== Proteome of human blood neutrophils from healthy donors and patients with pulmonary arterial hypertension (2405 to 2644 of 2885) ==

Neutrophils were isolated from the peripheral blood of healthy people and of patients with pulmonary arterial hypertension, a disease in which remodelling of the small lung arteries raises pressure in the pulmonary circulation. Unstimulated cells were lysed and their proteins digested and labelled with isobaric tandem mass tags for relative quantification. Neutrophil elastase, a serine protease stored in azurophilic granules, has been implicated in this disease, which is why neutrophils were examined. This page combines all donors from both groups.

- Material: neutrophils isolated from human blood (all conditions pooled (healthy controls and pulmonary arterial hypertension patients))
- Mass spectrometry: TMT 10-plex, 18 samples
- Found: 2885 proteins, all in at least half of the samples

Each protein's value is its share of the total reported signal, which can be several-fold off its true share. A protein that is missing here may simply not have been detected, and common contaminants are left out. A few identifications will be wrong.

RPL7 (Large ribosomal subunit protein uL30) [P18124]: 41 ppm, found in 9 of 18; ALDH5A1 (Succinate-semialdehyde dehydrogenase, mitochondrial) [P51649]: 41 ppm; TERF2 (Telomeric repeat-binding factor 2) [Q15554]: 41 ppm; ASPSCR1 (Tether containing UBX domain for GLUT4) [Q9BZE9]: 41 ppm, found in 9 of 18; IFIT1 (Antiviral innate immune response effector IFIT1) [P09914]: 41 ppm; ITGA9 (Integrin alpha-9) [Q13797]: 41 ppm, found in 9 of 18; MAN2B2 (Epididymis-specific alpha-mannosidase) [Q9Y2E5]: 41 ppm; MAP2K2 (Dual specificity mitogen-activated protein kinase kinase 2) [P36507]: 41 ppm, found in 9 of 18; GRN (Progranulin) [P28799]: 41 ppm.
PDE12 (2',5'-phosphodiesterase 12) [Q6L8Q7]: 41 ppm; TRNT1 (CCA tRNA nucleotidyltransferase 1, mitochondrial) [Q96Q11]: 41 ppm; APPL2 (DCC-interacting protein 13-beta) [Q8NEU8]: 41 ppm; TBCD (Tubulin-specific chaperone D) [Q9BTW9]: 41 ppm; LAMTOR5 (Ragulator complex protein LAMTOR5) [O43504]: 40 ppm; YLPM1 (YLP motif-containing protein 1) [P49750]: 40 ppm; VPS4A (Vacuolar protein sorting-associated protein 4A) [Q9UN37]: 40 ppm, found in 9 of 18; RABEPK (Rab9 effector protein with kelch motifs) [Q7Z6M1]: 40 ppm; SLC2A5 (Solute carrier family 2, facilitated glucose transporter member 5) [P22732]: 40 ppm.
HNRNPH2 (Heterogeneous nuclear ribonucleoprotein H2) [P55795]: 40 ppm; LAMTOR2 (Ragulator complex protein LAMTOR2) [Q9Y2Q5]: 40 ppm, found in 9 of 18; CARD16 (Caspase recruitment domain-containing protein 16) [Q5EG05]: 40 ppm, found in 9 of 18; UBE2R2 (Ubiquitin-conjugating enzyme E2 R2) [Q712K3]: 40 ppm; KDM3B (Lysine-specific demethylase 3B) [Q7LBC6]: 40 ppm, found in 9 of 18; DAZAP1 (DAZ-associated protein 1) [Q96EP5]: 39 ppm; RXRA (Retinoic acid receptor RXR-alpha) [P19793]: 39 ppm; NUP98 (Nuclear pore complex protein Nup98-Nup96) [P52948]: 39 ppm; RPAP3 (RNA polymerase II-associated protein 3) [Q9H6T3]: 39 ppm, found in 9 of 18.
DHTKD1 (2-oxoadipate dehydrogenase complex component E1) [Q96HY7]: 39 ppm, found in 9 of 18; TOR4A (Torsin-4A) [Q9NXH8]: 39 ppm, found in 9 of 18; PPIL2 (RING-type E3 ubiquitin-protein ligase PPIL2) [Q13356]: 39 ppm; NUDT4 (Diphosphoinositol polyphosphate phosphohydrolase 2) [Q9NZJ9]: 39 ppm; STAG1 (Cohesin subunit SA-1) [Q8WVM7]: 39 ppm, found in 9 of 18; TTC1 (Tetratricopeptide repeat protein 1) [Q99614]: 39 ppm; SF3B1 (Splicing factor 3B subunit 1) [O75533]: 39 ppm; NUP205 (Nuclear pore complex protein Nup205) [Q92621]: 39 ppm; ISOC1 (Isochorismatase domain-containing protein 1) [Q96CN7]: 38 ppm.
NUDT16L1 (Tudor-interacting repair regulator protein) [Q9BRJ7]: 38 ppm; SIGLEC10 (Sialic acid-binding Ig-like lectin 10) [Q96LC7]: 38 ppm; NUP43 (Nucleoporin Nup43) [Q8NFH3]: 38 ppm; SRSF3 (Serine/arginine-rich splicing factor 3) [P84103]: 38 ppm; CD74 (HLA class II histocompatibility antigen gamma chain) [P04233]: 38 ppm; CNPY2 (Protein canopy homolog 2) [Q9Y2B0]: 38 ppm, found in 9 of 18; DOK1 (Docking protein 1) [Q99704]: 38 ppm; SIAE (Sialate O-acetylesterase) [Q9HAT2]: 38 ppm; PGAM5 (Serine/threonine-protein phosphatase PGAM5, mitochondrial) [Q96HS1]: 38 ppm.
ATP5MG (ATP synthase F(0) complex subunit g, mitochondrial) [O75964]: 38 ppm; MIOS (GATOR2 complex protein MIOS) [Q9NXC5]: 38 ppm; RBM27 (RNA-binding protein 27) [Q9P2N5]: 38 ppm, found in 9 of 18; DGUOK (Deoxyguanosine kinase, mitochondrial) [Q16854]: 37 ppm; DOP1B (Protein DOP1B) [Q9Y3R5]: 37 ppm, found in 9 of 18; MTM1 (Myotubularin) [Q13496]: 37 ppm; PXN (Paxillin) [P49023]: 37 ppm; NDUFS2 (NADH dehydrogenase [ubiquinone] iron-sulfur protein 2, mitochondrial) [O75306]: 37 ppm; ATP8B4 (Probable phospholipid-transporting ATPase IM) [Q8TF62]: 37 ppm.
OAS3 (2'-5'-oligoadenylate synthase 3) [Q9Y6K5]: 37 ppm, found in 9 of 18; LRCH4 (Leucine-rich repeat and calponin homology domain-containing protein 4) [O75427]: 37 ppm, found in 9 of 18; TACC1 (Transforming acidic coiled-coil-containing protein 1) [O75410]: 37 ppm; PMPCB (Mitochondrial-processing peptidase subunit beta) [G3V0E4]: 37 ppm; RNF31 (E3 ubiquitin-protein ligase RNF31) [Q96EP0]: 37 ppm; RPS12 (Small ribosomal subunit protein eS12) [P25398]: 37 ppm; GALNT7 (N-acetylgalactosaminyltransferase 7) [Q86SF2]: 37 ppm, found in 9 of 18; ATP6AP1 (V-type proton ATPase subunit S1) [Q15904]: 37 ppm, found in 9 of 18; ZBED1 (E3 SUMO-protein ligase ZBED1) [O96006]: 37 ppm.
LOC101060252 (Protein LOC101060252) [H3BVE0]: 37 ppm, found in 9 of 18; FADD (FAS-associated death domain protein) [Q13158]: 37 ppm, found in 9 of 18; TRIOBP (TRIO and F-actin-binding protein) [Q9H2D6]: 37 ppm; RPS13 (Small ribosomal subunit protein uS15) [P62277]: 37 ppm; NELFB (Negative elongation factor B) [Q8WX92]: 37 ppm, found in 9 of 18; MCCC1 (Methylcrotonoyl-CoA carboxylase subunit alpha, mitochondrial) [Q96RQ3]: 36 ppm; TRIM38 (E3 ubiquitin-protein ligase TRIM38) [O00635]: 36 ppm; MPP1 (55 kDa erythrocyte membrane protein) [Q00013]: 36 ppm, found in 9 of 18; UBLCP1 (Ubiquitin-like domain-containing CTD phosphatase 1) [Q8WVY7]: 36 ppm.
PDCD6 (Programmed cell death protein 6) [O75340]: 36 ppm; GNB1 (Guanine nucleotide-binding protein G(I)/G(S)/G(T) subunit beta-1) [P62873]: 36 ppm; RABGGTB (Geranylgeranyl transferase type-2 subunit beta) [P53611]: 36 ppm; PPFIA1 (Liprin-alpha-1) [Q13136]: 36 ppm; TAPBPL (Tapasin-related protein) [Q9BX59]: 36 ppm; ERMP1 (Endoplasmic reticulum metallopeptidase 1) [Q7Z2K6]: 36 ppm, found in 9 of 18; RAD23A (UV excision repair protein RAD23 homolog A) [P54725]: 36 ppm; STX12 (Syntaxin-12) [Q86Y82]: 36 ppm; LRBA (Lipopolysaccharide-responsive and beige-like anchor protein) [P50851]: 36 ppm.
TAB1 (TGF-beta-activated kinase 1 and MAP3K7-binding protein 1) [Q15750]: 36 ppm, found in 9 of 18; SNAPIN (SNARE-associated protein Snapin) [O95295]: 36 ppm, found in 9 of 18; XRN1 (5'-3' exoribonuclease 1) [Q8IZH2]: 36 ppm; HIDE1 (Protein HIDE1) [A8MVS5]: 35 ppm; DNPH1 (2'-deoxynucleoside 5'-phosphate N-hydrolase 1) [H0Y8X4]: 35 ppm; ENO3 (Beta-enolase) [P13929]: 35 ppm; GCC1 (GRIP and coiled-coil domain-containing protein 1) [Q96CN9]: 35 ppm; MSRB1 (Methionine-R-sulfoxide reductase B1) [Q9NZV6]: 35 ppm; SLC15A4 (Solute carrier family 15 member 4) [Q8N697]: 35 ppm, found in 9 of 18.
DDX39A (ATP-dependent RNA helicase DDX39A) [O00148]: 35 ppm, found in 9 of 18; NDE1 (Nuclear distribution protein nudE homolog 1) [Q9NXR1]: 35 ppm, found in 9 of 18; CEP170 (Centrosomal protein of 170 kDa) [Q5SW79]: 35 ppm, found in 9 of 18; LAMTOR3 (Ragulator complex protein LAMTOR3) [Q9UHA4]: 35 ppm; SIGLEC7 (Sialic acid-binding Ig-like lectin 7) [Q9Y286]: 35 ppm; RANBP3 (Ran-binding protein 3) [Q9H6Z4]: 35 ppm, found in 9 of 18; PPP6R3 (Serine/threonine-protein phosphatase 6 regulatory subunit 3) [G8JLI3]: 35 ppm; YJEFN3 (Uncharacterized protein) [E7ENQ6]: 35 ppm; SRRM1 (Serine/arginine repetitive matrix protein 1) [E9PCT1]: 35 ppm.
RAB43 (Ras-related protein Rab-43) [Q86YS6]: 35 ppm, found in 9 of 18; IDH3A (Isocitrate dehydrogenase [NAD] subunit alpha, mitochondrial) [P50213]: 34 ppm, found in 9 of 18; IPO7 (Importin-7) [O95373]: 34 ppm, found in 9 of 18; SLC25A20 (Mitochondrial carnitine/acylcarnitine carrier protein) [O43772]: 34 ppm; EIF4E (Eukaryotic translation initiation factor 4E) [P06730]: 34 ppm, found in 9 of 18; CFP (Properdin) [P27918]: 34 ppm; UBQLN1 (Ubiquilin-1) [Q9UMX0]: 34 ppm; AP1G2 (AP-1 complex subunit gamma-like 2) [O75843]: 34 ppm; MGAT5 (Alpha-1,6-mannosylglycoprotein 6-beta-N-acetylglucosaminyltransferase A) [Q09328]: 34 ppm.
EIF3G (Eukaryotic translation initiation factor 3 subunit G) [O75821]: 34 ppm; PGM3 (Phosphoacetylglucosamine mutase) [O95394]: 34 ppm, found in 9 of 18; CNOT3 (CCR4-NOT transcription complex subunit 3) [O75175]: 34 ppm, found in 9 of 18; GCC2 (GRIP and coiled-coil domain-containing protein 2) [Q8IWJ2]: 34 ppm; ATM (Serine-protein kinase ATM) [Q13315]: 34 ppm; NRBP1 (Nuclear receptor-binding protein) [Q9UHY1]: 33 ppm; SCAMP4 (Secretory carrier-associated membrane protein 4) [Q969E2]: 33 ppm, found in 9 of 18; HLA-E (HLA class I histocompatibility antigen, alpha chain E) [P13747]: 33 ppm; CEP135 (Centrosomal protein of 135 kDa) [Q66GS9]: 33 ppm, found in 9 of 18.
PRPF3 (U4/U6 small nuclear ribonucleoprotein Prp3) [O43395]: 33 ppm, found in 9 of 18; SRM (Spermidine synthase) [P19623]: 33 ppm; IL17RA (Interleukin-17 receptor A) [Q96F46]: 33 ppm; MVK (Mevalonate kinase) [Q03426]: 33 ppm; DNAJC1 (DnaJ homolog subfamily C member 1) [Q96KC8]: 33 ppm; MAST3 (Microtubule-associated serine/threonine-protein kinase 3) [O60307]: 33 ppm; LANCL1 (Glutathione S-transferase LANCL1) [O43813]: 33 ppm; RRAGB (Ras-related GTP-binding protein B) [Q5VZM2]: 33 ppm; ACSS2 (Acetyl-coenzyme A synthetase, cytoplasmic) [Q9NR19]: 33 ppm.
IGHM (Immunoglobulin heavy constant mu) [P01871]: 33 ppm, found in 9 of 18; ZC3H18 (Zinc finger CCCH domain-containing protein 18) [E7ERS3]: 33 ppm, found in 9 of 18; FN1 (Fibronectin) [P02751]: 33 ppm; GALNT1 (Polypeptide N-acetylgalactosaminyltransferase 1) [Q10472]: 33 ppm; H0YHG0 (DnaJ homolog subfamily C member 14): 33 ppm, found in 9 of 18; FKBP8 (Peptidyl-prolyl cis-trans isomerase FKBP8) [J3KQ73]: 33 ppm, found in 9 of 18; SCAMP2 (Secretory carrier-associated membrane protein 2) [O15127]: 33 ppm; KIAA0930 (Uncharacterized protein KIAA0930) [Q6ICG6]: 33 ppm; RABGGTA (Geranylgeranyl transferase type-2 subunit alpha) [Q92696]: 33 ppm.
CTCF (Transcriptional repressor CTCF) [P49711]: 33 ppm; TDP1 (Tyrosyl-DNA phosphodiesterase 1) [Q9NUW8]: 33 ppm; MFSD10 (Major facilitator superfamily domain-containing protein 10) [D6RE79]: 33 ppm; HMGN1 (Non-histone chromosomal protein HMG-14) [P05114]: 33 ppm; NFAM1 (NFAT activation molecule 1) [Q8NET5]: 32 ppm; PTPN7 (Tyrosine-protein phosphatase non-receptor type 7) [P35236]: 32 ppm; HDHD3 (Haloacid dehalogenase-like hydrolase domain-containing protein 3) [Q9BSH5]: 32 ppm; PDPK1 (3-phosphoinositide-dependent protein kinase 1) [O15530]: 32 ppm; NLRX1 (NLR family member X1) [Q86UT6]: 32 ppm.
MBOAT7 (Membrane-bound acylglycerophosphatidylinositol O-acyltransferase MBOAT7) [Q96N66]: 32 ppm; RAVER1 (Ribonucleoprotein PTB-binding 1) [E9PAU2]: 32 ppm; CTPS1 (CTP synthase 1) [P17812]: 32 ppm, found in 9 of 18; PSMF1 (Proteasome inhibitor PI31 subunit) [Q92530]: 32 ppm; TBC1D10C (Carabin) [Q8IV04]: 32 ppm, found in 9 of 18; NAA50 (N-alpha-acetyltransferase 50) [Q9GZZ1]: 32 ppm; LYST (Lysosomal-trafficking regulator) [Q99698]: 32 ppm; TCEA1 (Transcription elongation factor A protein 1) [P23193]: 32 ppm; CNOT7 (CCR4-NOT transcription complex subunit 7) [Q9UIV1]: 32 ppm.
RBM4 (RNA-binding protein 4) [Q9BWF3]: 32 ppm; PCBD2 (Pterin-4-alpha-carbinolamine dehydratase 2) [Q9H0N5]: 32 ppm; FAHD2B (Oxaloacetate tautomerase FAHD2B, mitochondrial) [Q6P2I3]: 32 ppm; HERC4 (Probable E3 ubiquitin-protein ligase HERC4) [Q5GLZ8]: 32 ppm; CALCOCO2 (Calcium-binding and coiled-coil domain-containing protein 2) [Q13137]: 32 ppm, found in 9 of 18; IPO9 (Importin-9) [Q96P70]: 32 ppm, found in 9 of 18; PPP1R12C (Protein phosphatase 1 regulatory subunit 12C) [Q9BZL4]: 32 ppm; CTNNBL1 (Beta-catenin-like protein 1) [Q8WYA6]: 31 ppm; RPS26 (Small ribosomal subunit protein eS26) [P62854]: 31 ppm, found in 9 of 18.
KIF21B (Kinesin-like protein KIF21B) [O75037]: 31 ppm; TMEM33 (Transmembrane protein 33) [P57088]: 31 ppm, found in 9 of 18; PIP4K2B (Phosphatidylinositol 5-phosphate 4-kinase type-2 beta) [P78356]: 31 ppm; DDB2 (DNA damage-binding protein 2) [Q92466]: 31 ppm, found in 9 of 18; RBX1 (E3 ubiquitin-protein ligase RBX1) [P62877]: 31 ppm, found in 9 of 18; HMGN5 (High mobility group nucleosome-binding domain-containing protein 5) [P82970]: 31 ppm; ASNS (Asparagine synthetase [glutamine-hydrolyzing]) [P08243]: 31 ppm; TOR1AIP2 (Torsin-1A-interacting protein 2) [Q8NFQ8]: 30 ppm; IGHG3 (Immunoglobulin heavy constant gamma 3) [P01860]: 30 ppm, found in 9 of 18.
GHDC (GH3 domain-containing protein) [Q8N2G8]: 30 ppm; TFCP2 (Alpha-globin transcription factor CP2) [Q12800]: 30 ppm, found in 9 of 18; ITGA5 (Integrin alpha-5) [P08648]: 30 ppm; NDRG3 (NDRG family member 3, isoform CRA_c) [Q5TH30]: 30 ppm; KIAA2013 (Uncharacterized protein KIAA2013) [Q8IYS2]: 30 ppm; EXOSC6 (Exosome complex component MTR3) [Q5RKV6]: 30 ppm; GSK3B (Glycogen synthase kinase-3 beta) [P49841]: 30 ppm; STAU1 (Double-stranded RNA-binding protein Staufen homolog 1) [O95793]: 30 ppm, found in 9 of 18; GCN1 (Stalled ribosome sensor GCN1) [Q92616]: 30 ppm.
LETM1 (Mitochondrial proton/calcium exchanger protein) [O95202]: 30 ppm; COG8 (Conserved oligomeric Golgi complex subunit 8) [Q96MW5]: 29 ppm, found in 9 of 18; ZFR (Zinc finger RNA-binding protein) [Q96KR1]: 29 ppm; PPP3R1 (Calcineurin subunit B type 1) [H7BYZ3]: 29 ppm; GLRX5 (Glutaredoxin-related protein 5, mitochondrial) [Q86SX6]: 29 ppm; UQCRFS1 (Cytochrome b-c1 complex subunit Rieske, mitochondrial) [P47985]: 29 ppm; ARFGAP3 (ADP-ribosylation factor GTPase-activating protein 3) [Q9NP61]: 29 ppm; ARL2 (ADP-ribosylation factor-like protein 2) [P36404]: 29 ppm; VPS52 (Vacuolar protein sorting-associated protein 52 homolog) [Q8N1B4]: 29 ppm, found in 9 of 18.
MYCBP (c-Myc-binding protein) [Q99417]: 29 ppm; CLTB (Clathrin light chain B) [P09497]: 29 ppm; COMMD3 (COMM domain-containing protein 3) [Q9UBI1]: 29 ppm; CNOT9 (CCR4-NOT transcription complex subunit 9) [Q92600]: 29 ppm; EHD4 (EH domain-containing protein 4) [Q9H223]: 29 ppm, found in 9 of 18; BRD3 (Bromodomain-containing protein 3) [Q15059]: 28 ppm, found in 9 of 18; RRM2B (Ribonucleoside-diphosphate reductase subunit M2 B) [H0YAV1]: 28 ppm; THOC6 (THO complex subunit 6) [Q86W42]: 28 ppm; NDUFB1 (NADH dehydrogenase [ubiquinone] 1 beta subcomplex subunit 1) [O75438]: 28 ppm.
ATP5F1E (ATP synthase F(1) complex subunit epsilon, mitochondrial) [P56381]: 28 ppm, found in 9 of 18; CCDC186 (Coiled-coil domain-containing protein 186) [Q7Z3E2]: 28 ppm; MGAT1 (Alpha-1,3-mannosyl-glycoprotein 2-beta-N-acetylglucosaminyltransferase) [P26572]: 28 ppm; VTI1B (Vesicle transport through interaction with t-SNAREs homolog 1B) [Q9UEU0]: 28 ppm; OXER1 (Oxoeicosanoid receptor 1) [Q8TDS5]: 28 ppm, found in 15 of 18; CLPB (Caseinolytic peptidase B protein homolog) [H0YGM0]: 28 ppm; LACTB (Serine beta-lactamase-like protein LACTB, mitochondrial) [P83111]: 28 ppm; RBBP9 (Serine hydrolase RBBP9) [O75884]: 28 ppm, found in 9 of 18; COG1 (Conserved oligomeric Golgi complex subunit 1) [Q8WTW3]: 28 ppm, found in 9 of 18.
EXOC6 (Exocyst complex component 6) [F2Z2Q3]: 28 ppm; RIGI (Antiviral innate immune response receptor RIG-I) [O95786]: 28 ppm, found in 9 of 18; HMGN4 (High mobility group nucleosome-binding domain-containing protein 4) [O00479]: 28 ppm; SMC4 (Structural maintenance of chromosomes protein 4) [Q9NTJ3]: 27 ppm; RBM47 (RNA-binding protein 47) [A0AV96]: 27 ppm; PDHB (Pyruvate dehydrogenase E1 component subunit beta, mitochondrial) [P11177]: 27 ppm; ATG16L2 (Protein Atg16l2) [Q8NAA4]: 27 ppm; GALM (Galactose mutarotase) [Q96C23]: 27 ppm; CCDC25 (Coiled-coil domain-containing protein 25) [Q86WR0]: 27 ppm, found in 9 of 18.
ITGB3 (Integrin beta-3) [P05106]: 27 ppm, found in 9 of 18; SEC24A (Protein transport protein Sec24A) [O95486]: 27 ppm; ZFYVE16 (Zinc finger FYVE domain-containing protein 16) [Q7Z3T8]: 27 ppm; ZFYVE26 (Zinc finger FYVE domain-containing protein 26) [Q68DK2]: 27 ppm, found in 9 of 18; PDE6D (Retinal rod rhodopsin-sensitive cGMP 3',5'-cyclic phosphodiesterase subunit delta) [O43924]: 27 ppm, found in 15 of 18; LSM4 (U6 snRNA-associated Sm-like protein LSm4) [Q9Y4Z0]: 27 ppm, found in 9 of 18; PTBP3 (Polypyrimidine tract-binding protein 3) [O95758]: 27 ppm, found in 9 of 18; HINT2 (Adenosine 5'-monophosphoramidase HINT2) [Q9BX68]: 27 ppm; ACTR10 (Actin-related protein 10) [Q9NZ32]: 27 ppm.
MVD (Diphosphomevalonate decarboxylase) [P53602]: 27 ppm, found in 9 of 18; EMR2 (EGF-like module-containing mucin-like hormone receptor-like 2) [M0R0K5]: 27 ppm, found in 9 of 18; LRRC40 (Leucine-rich repeat-containing protein 40) [Q9H9A6]: 26 ppm; TBC1D9B (TBC1 domain family member 9B) [Q66K14]: 26 ppm, found in 9 of 18; ATP5F1EP2 (ATP synthase subunit epsilon-like protein, mitochondrial) [Q5VTU8]: 26 ppm, found in 9 of 18; PCBP2 (Poly(rC)-binding protein 2) [Q15366]: 26 ppm; DGLUCY (D-glutamate cyclase, mitochondrial) [Q7Z3D6]: 26 ppm; RPL13A (60S ribosomal protein L13a) [M0QYS1]: 26 ppm; CEBPD (CCAAT/enhancer-binding protein delta) [P49716]: 26 ppm.
MYD88 (Myeloid differentiation primary response protein MyD88) [Q99836]: 26 ppm; TNFSF12 (Tumor necrosis factor ligand superfamily member 12) [O43508]: 26 ppm, found in 9 of 18; HMGA1 (High mobility group protein HMG-I/HMG-Y) [P17096]: 26 ppm, found in 9 of 18; PPM1G (Protein phosphatase 1G) [O15355]: 25 ppm; GATD1 (Glutamine amidotransferase-like class 1 domain-containing protein 1) [Q8NB37]: 25 ppm, found in 9 of 18; SH3BP2 (SH3 domain-binding protein 2) [P78314]: 25 ppm, found in 9 of 18.